# Toxoplasma gondii TGGT1_257990 putative heat shock protein 101

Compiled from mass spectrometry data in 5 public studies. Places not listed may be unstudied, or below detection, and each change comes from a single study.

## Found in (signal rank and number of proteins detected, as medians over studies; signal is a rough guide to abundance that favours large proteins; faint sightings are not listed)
tachyzoites: no. 220 of 4400 (3 studies, 190 to 390)
cultured cells: no. 360 of 2600 (1 study)

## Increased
Toxoplasma gondii infection vs uninfected, in cultured human cells: quantified only in infected (n=6)